# UBE2S Ubiquitin conjugating enzyme E2 S, Chlorocebus sabaeus

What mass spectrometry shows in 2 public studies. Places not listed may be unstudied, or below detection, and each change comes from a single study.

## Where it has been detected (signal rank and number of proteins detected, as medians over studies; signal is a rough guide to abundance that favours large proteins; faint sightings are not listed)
• COS-7 cells | #1100 of 7900 (1 study)
• Vero E6 cells | #4000 of 6100 (1 study)
• Vero E6 cells (Chlorocebus sabaeus with Severe acute respiratory syndrome coronavirus 2) | #4300 of 6100 (1 study)